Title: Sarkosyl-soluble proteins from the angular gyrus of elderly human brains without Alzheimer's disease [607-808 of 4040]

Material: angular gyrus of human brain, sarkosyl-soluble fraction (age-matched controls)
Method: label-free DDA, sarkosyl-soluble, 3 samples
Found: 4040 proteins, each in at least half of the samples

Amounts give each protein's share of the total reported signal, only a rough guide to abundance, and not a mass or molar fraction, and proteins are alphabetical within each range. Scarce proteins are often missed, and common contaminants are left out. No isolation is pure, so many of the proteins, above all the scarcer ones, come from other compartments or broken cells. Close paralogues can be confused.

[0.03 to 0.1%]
Gene	Name	Known location
ABLIM2	Actin-binding LIM protein 2	cytoplasm
ACAT2	Acetyl-CoA acetyltransferase, cytosolic	cytoplasm and cytosol
ADGRL1	Adhesion G protein-coupled receptor L1	cell membrane and cell projection
ADH5	Alcohol dehydrogenase class-3	cytoplasm
AK5	Adenylate kinase isoenzyme 5	cytoplasm
AKAP12	A-kinase anchor protein 12	cytoplasm and cell cortex
ANLN	Anillin	nucleus and cytoplasm
AP1M1	AP-1 complex subunit mu-1	Golgi and cytoplasmic vesicle
ARCN1	Coatomer subunit delta	cytoplasm and Golgi
ARHGEF2	Rho guanine nucleotide exchange factor 2	cytoplasm and cytoskeleton
ARMC6	Armadillo repeat-containing protein 6	
ASAH1	Acid ceramidase	lysosome and secreted
ATP5F1D	ATP synthase F(1) complex subunit delta, mitochondrial	mitochondrion
ATP5ME	ATP synthase F(0) complex subunit e, mitochondrial	mitochondrion
BGN	Biglycan	secreted and extracellular space
BIN1	Myc box-dependent-interacting protein 1	nucleus and cytoplasm
CADM4	Cell adhesion molecule 4	membrane
CALR	Calreticulin	endoplasmic reticulum and cytoplasm
CAMK2D	Calcium/calmodulin-dependent protein kinase type II subunit delta	cell membrane and sarcolemma
CD9	CD9 antigen	cell membrane and membrane
CFL2	Cofilin-2	nucleus and cytoplasm
CHL1	Neural cell adhesion molecule L1-like protein	cell membrane and secreted
CMPK1	UMP-CMP kinase	nucleus and cytoplasm
COL14A1	Collagen alpha-1(XIV) chain	secreted and extracellular space
COL6A3	Collagen alpha-3(VI) chain	secreted and extracellular space
COPS2	COP9 signalosome complex subunit 2	cytoplasm and nucleus
CORO1A	Coronin-1A	cytoplasm and cytoskeleton
CORO2B	Coronin-2B	cytoplasm and cytoskeleton
COX5B	Cytochrome c oxidase subunit 5B, mitochondrial	mitochondrion
CPE	Carboxypeptidase E	cytoplasmic vesicle and secretory vesicle
CPNE5	Copine-5	perikaryon and cell projection
CRAT	Carnitine O-acetyltransferase	endoplasmic reticulum and peroxisome
DARS1	Aspartate--tRNA ligase, cytoplasmic	cytoplasm and cytosol
DBNL	Drebrin-like protein	cytoplasm and cytoskeleton
DDX6	Probable ATP-dependent RNA helicase DDX6	cytoplasm and p-body
DECR1	2,4-dienoyl-CoA reductase [(3E)-enoyl-CoA-producing], mitochondrial	mitochondrion
DGKB	Diacylglycerol kinase beta	postsynaptic cell membrane and cell membrane
DNAJA1	DnaJ homolog subfamily A member 1	membrane and cytoplasm
DST	Dystonin	cytoplasm and cytoskeleton
ECH1	Delta(3,5)-Delta(2,4)-dienoyl-CoA isomerase, mitochondrial	mitochondrion and peroxisome
FAHD1	Oxaloacetate tautomerase FAHD1, mitochondrial	mitochondrion and cytoplasm
FKBP2	Peptidyl-prolyl cis-trans isomerase FKBP2	endoplasmic reticulum
FLOT2	Flotillin-2	cell membrane and membrane
GNAQ	Guanine nucleotide-binding protein G(q) subunit alpha	cell membrane and Golgi
GNB5	Guanine nucleotide-binding protein subunit beta-5	membrane
GPHN	Gephyrin	postsynaptic cell membrane and cell membrane
GPX1	Glutathione peroxidase 1	cytoplasm and mitochondrion
GRHPR	Glyoxylate reductase/hydroxypyruvate reductase	
GSTO1	Glutathione S-transferase omega-1	cytoplasm and cytosol
HAGH	Hydroxyacylglutathione hydrolase, mitochondrial	mitochondrion and cytoplasm
HINT1	Adenosine 5'-monophosphoramidase HINT1	cytoplasm and nucleus
HNRNPA3	Heterogeneous nuclear ribonucleoprotein A3	nucleus
HNRNPUL2	Heterogeneous nuclear ribonucleoprotein U-like protein 2	nucleus
HSPB1	Heat shock protein beta-1	cytoplasm and nucleus
IARS1	Isoleucine--tRNA ligase, cytoplasmic	cytoplasm and cytosol
ILF2	Interleukin enhancer-binding factor 2	nucleus and nucleolus
ILF3	Interleukin enhancer-binding factor 3	nucleus and nucleolus
IQSEC1	IQ motif and SEC7 domain-containing protein 1	cytoplasm and nucleus
ISOC2	Isochorismatase domain-containing protein 2	cytoplasm and nucleus
ITGAV	Integrin alpha-V	cell membrane and cell junction
ITPR1	Inositol 1,4,5-trisphosphate-gated calcium channel ITPR1	endoplasmic reticulum and cytoplasmic vesicle
LGI1	Leucine-rich glioma-inactivated protein 1	secreted and synapse
LMNA	Prelamin-A/C	nucleus and nucleoplasm
LSAMP	Limbic system-associated membrane protein	cell membrane
MACROH2A1	Core histone macro-H2A.1	nucleus and chromosome
MAPK3	Mitogen-activated protein kinase 3	cytoplasm and nucleus
MBLAC2	Acyl-coenzyme A thioesterase MBLAC2	endoplasmic reticulum and cell membrane
ME1	NADP-dependent malic enzyme	cytoplasm
MPC2	Mitochondrial pyruvate carrier 2	mitochondrion
MT-ND4	NADH-ubiquinone oxidoreductase chain 4	mitochondrion
MTOR	Serine/threonine-protein kinase mTOR	lysosome and endoplasmic reticulum
MYH11	Myosin-11	melanosome
MYO1D	Unconventional myosin-Id	cytoplasm and perikaryon
NARS1	Asparagine--tRNA ligase, cytoplasmic	cytoplasm
NPTN	Neuroplastin	cell membrane and postsynaptic density
OGT	UDP-N-acetylglucosamine--peptide N-acetylglucosaminyltransferase 110 kDa subunit	nucleus and cytoplasm
OLA1	Obg-like ATPase 1	cytoplasm and nucleus
OTUB1	Ubiquitin thioesterase OTUB1	cytoplasm
PCCB	Propionyl-CoA carboxylase beta chain, mitochondrial	mitochondrion
PCMT1	Protein-L-isoaspartate(D-aspartate) O-methyltransferase	cytoplasm and cytosol
PDCD6	Programmed cell death protein 6	endoplasmic reticulum and cytoplasmic vesicle
PDIA6	Protein disulfide-isomerase A6	endoplasmic reticulum and cell membrane
PHF24	PHD finger protein 24	
PHPT1	14 kDa phosphohistidine phosphatase	cytoplasm
PIP4K2B	Phosphatidylinositol 5-phosphate 4-kinase type-2 beta	endoplasmic reticulum and cell membrane
PIP5K1C	Phosphatidylinositol 4-phosphate 5-kinase type-1 gamma	cell membrane and endomembrane system
PLXNA4	Plexin-A4	cell membrane
PPIB	Peptidyl-prolyl cis-trans isomerase B	virion and endoplasmic reticulum
PPIF	Peptidyl-prolyl cis-trans isomerase F, mitochondrial	mitochondrion
PPP1R7	Protein phosphatase 1 regulatory subunit 7	nucleus
PREPL	Prolyl endopeptidase-like	cytoplasm and cytosol
PRXL2A	Peroxiredoxin-like 2A	cytoplasm and secreted
PSMD11	26S proteasome non-ATPase regulatory subunit 11	nucleus and cytoplasm
PSMD12	26S proteasome non-ATPase regulatory subunit 12	
PTGDS	Prostaglandin-H2 D-isomerase	rough endoplasmic reticulum and nucleus
PTGES2	Prostaglandin E synthase 2	Golgi and cytoplasm
PURA	Transcriptional activator protein Pur-alpha	nucleus
RAB1B	Ras-related protein Rab-1B	cytoplasm and membrane
RALA	Ras-related protein Ral-A	cell membrane and cleavage furrow
RAP1GDS1	Rap1 GTPase-GDP dissociation stimulator 1	cytoplasm and cytosol
RARS1	Arginine--tRNA ligase, cytoplasmic	cytoplasm and cytosol
RHOB	Rho-related GTP-binding protein RhoB	late endosome membrane and cell membrane
RPL23	Large ribosomal subunit protein uL14	cytoplasm
RPS11	Small ribosomal subunit protein uS17	cytoplasm and nucleus
RPS16	Small ribosomal subunit protein uS9	cytoplasm and nucleus
RPS3A	Small ribosomal subunit protein eS1	cytoplasm and nucleus
RPS8	Small ribosomal subunit protein eS8	cytoplasm and membrane
RTCB	RNA-splicing ligase RtcB homolog	nucleus and cytoplasm
SDR39U1	Epimerase family protein SDR39U1	
SEC14L2	SEC14-like protein 2	cytoplasm and nucleus
SEC22B	Vesicle-trafficking protein SEC22b	endoplasmic reticulum and Golgi
SEPTIN4	Septin-4	cytoplasm and cell projection
SH3GL2	Endophilin-A1	cytoplasm and membrane
SH3GLB2	Endophilin-B2	cytoplasm
SLC44A2	Choline transporter-like protein 2	cell membrane and mitochondrion
SLC4A1	Band 3 anion transport protein	cell membrane and basolateral cell membrane
SLC6A17	Sodium-dependent neutral amino acid transporter SLC6A17	cytoplasmic vesicle and secretory vesicle
SNCA	Alpha-synuclein	cytoplasm and membrane
SNTA1	Alpha-1-syntrophin	cell membrane and sarcolemma
SRCIN1	SRC kinase signaling inhibitor 1	cytoplasm and cytoskeleton
STX1A	Syntaxin-1A	cytoplasmic vesicle and secretory vesicle
STXBP5	Syntaxin-binding protein 5	cytoplasm and cell membrane
TF	Serotransferrin	secreted
TMEM14C	Transmembrane protein 14C	mitochondrion
TNC	Tenascin	secreted and extracellular space
TPRG1L	Tumor protein p63-regulated gene 1-like protein	cytoplasmic vesicle and secretory vesicle
TRAP1	Heat shock protein 75 kDa, mitochondrial	mitochondrion
USP14	Ubiquitin carboxyl-terminal hydrolase 14	cytoplasm and cell membrane
VCL	Vinculin	cell membrane and cell junction
VPS13C	Intermembrane lipid transfer protein VPS13C	mitochondrion and lipid droplet
WDR37	WD repeat-containing protein 37	cytoplasm and nucleus
WDR47	WD repeat-containing protein 47	cytoplasm and cytoskeleton
YWHAB	14-3-3 protein beta/alpha	cytoplasm and melanosome
YWHAQ	14-3-3 protein theta	cytoplasm

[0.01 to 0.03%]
Symbol	Name	Known location
ABR	Active breakpoint cluster region-related protein	cell projection and dendritic spine
AHCYL1	S-adenosylhomocysteine hydrolase-like protein 1	endoplasmic reticulum and cytoplasm
AKR1A1	Aldo-keto reductase family 1 member A1	cytoplasm and cytosol
ANKFY1	Rabankyrin-5	cytoplasm and endosome membrane
ARHGEF7	Rho guanine nucleotide exchange factor 7	cell junction and focal adhesion
ARL3	ADP-ribosylation factor-like protein 3	Golgi and cytoplasm
ARL6IP5	PRA1 family protein 3	endoplasmic reticulum and cell membrane
ATCAY	Caytaxin	cell projection and axon
ATP2B3	Plasma membrane calcium-transporting ATPase 3	cell membrane and presynaptic cell membrane
ATP5MJ	ATP synthase F(0) complex subunit j, mitochondrial	mitochondrion
BAIAP2	BAR/IMD domain-containing adapter protein 2	cytoplasm and membrane
BSN	Protein bassoon	cytoplasm and presynaptic active zone
C2CD2L	Phospholipid transfer protein C2CD2L	endoplasmic reticulum and cell membrane
CLASP1	CLIP-associating protein 1	cytoplasm and cytoskeleton
COMT	Catechol O-methyltransferase	cytoplasm and cell membrane
COPB1	Coatomer subunit beta	cytoplasm and Golgi
CORO1C	Coronin-1C	cell membrane and cell projection
COX7A2	Cytochrome c oxidase subunit 7A2, mitochondrial	mitochondrion
CST3	Cystatin-C	secreted
CSTB	Cystatin-B	cytoplasm and nucleus
CYFIP1	Cytoplasmic FMR1-interacting protein 1	cytoplasm and perinuclear region
EMC1	ER membrane protein complex subunit 1	endoplasmic reticulum
ESYT2	Extended synaptotagmin-2	cell membrane and endoplasmic reticulum
FGB	Fibrinogen beta chain	secreted
G6PD	Glucose-6-phosphate 1-dehydrogenase	cytoplasm and cytosol
GPX4	Phospholipid hydroperoxide glutathione peroxidase GPX4	mitochondrion and cytoplasm
HACD3	Very-long-chain (3R)-3-hydroxyacyl-CoA dehydratase 3	endoplasmic reticulum
HNRNPA1	Heterogeneous nuclear ribonucleoprotein A1	nucleus and cytoplasm
HNRNPH2	Heterogeneous nuclear ribonucleoprotein H2	nucleus and nucleoplasm
ILVBL	2-hydroxyacyl-CoA lyase 2	endoplasmic reticulum
INPP4A	Inositol polyphosphate-4-phosphatase type I A	early endosome membrane and recycling endosome membrane
ITSN1	Intersectin-1	endomembrane system and synapse
KIF2A	Kinesin-like protein KIF2A	cytoplasm and cytoskeleton
KIF5C	Kinesin heavy chain isoform 5C	cytoplasm and cytoskeleton
LRRC47	Leucine-rich repeat-containing protein 47	
MACF1	Microtubule-actin cross-linking factor 1, isoforms 1/2/3/4/5	cytoplasm and cytoskeleton
MTX2	Metaxin-2	mitochondrion
NADK2	NAD kinase 2, mitochondrial	mitochondrion
NAXD	ATP-dependent (S)-NAD(P)H-hydrate dehydratase	mitochondrion
NIT2	Omega-amidase NIT2	cytoplasm
NRXN1	Neurexin-1	presynaptic cell membrane
PARP1	Poly [ADP-ribose] polymerase 1	chromosome and nucleus
PDHX	Pyruvate dehydrogenase protein X component, mitochondrial	mitochondrion
PPME1	Protein phosphatase methylesterase 1	
PSMD13	26S proteasome non-ATPase regulatory subunit 13	
PSMD7	26S proteasome non-ATPase regulatory subunit 7	
RPL11	Large ribosomal subunit protein uL5	nucleus and nucleolus
RPL27	Large ribosomal subunit protein eL27	cytoplasm and cytosol
RPL9	Large ribosomal subunit protein uL6	cytoplasm
RPS19	Small ribosomal subunit protein eS19	cytoplasm and nucleus
RPSA	Small ribosomal subunit protein uS2	cell membrane and cytoplasm
SACM1L	Phosphatidylinositol-3-phosphatase SAC1	endoplasmic reticulum and Golgi
SEC31A	Protein transport protein Sec31A	cytoplasm and cytoplasmic vesicle
SELENBP1	Methanethiol oxidase	nucleus and cytoplasm
SEPTIN8	Septin-8	cytoplasm and cytoskeleton
SFPQ	Splicing factor, proline- and glutamine-rich	nucleus and cytoplasm
SH3BGRL2	SH3 domain-binding glutamic acid-rich-like protein 2	nucleus
SLC12A2	Solute carrier family 12 member 2	basolateral cell membrane
SLC8A1	Sodium/calcium exchanger 1	cell membrane
STIP1	Stress-induced-phosphoprotein 1	cytoplasm and nucleus
TUBB2A	Tubulin beta-2A chain	cytoplasm and cytoskeleton
TXNL1	Thioredoxin-like protein 1	cytoplasm and nucleus
UBXN6	UBX domain-containing protein 6	cytoplasm and cytosol
UGGT1	UDP-glucose:glycoprotein glucosyltransferase 1	endoplasmic reticulum
UGP2	UTP--glucose-1-phosphate uridylyltransferase	cytoplasm
VAMP2	Vesicle-associated membrane protein 2	cytoplasmic vesicle and secretory vesicle
VPS13A	Intermembrane lipid transfer protein VPS13A	mitochondrion and endoplasmic reticulum
VPS29	Vacuolar protein sorting-associated protein 29	cytoplasm and membrane